Gallus gallus VPS11 (Vacuolar protein sorting-associated protein 11 homolog) [A0A1D5PQT0]

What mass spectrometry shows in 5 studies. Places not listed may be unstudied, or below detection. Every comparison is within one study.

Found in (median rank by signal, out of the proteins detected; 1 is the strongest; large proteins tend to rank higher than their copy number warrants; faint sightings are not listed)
- bursa of Fabricius (Gallus gallus with Reticuloendotheliosis virus)  no. 2200 of 5600 (1 study)
- chondrogenic micromass culture  no. 2300 of 5900 (1 study)
- DT40 cells  no. 2300 of 6100 (1 study)
- brain  no. 2800 of 6300 (1 study)

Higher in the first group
- day 15 vs day 1 of chondrogenic culture — chondrogenic micromass cultures from chicken embryonic limb bud chondroprogenitor cells — 1.6-fold (n=3)

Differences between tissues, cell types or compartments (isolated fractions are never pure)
- migrasomes (trypsin) vs cell body — Gallus gallus embryo cells — 1.4-fold lower (n=2)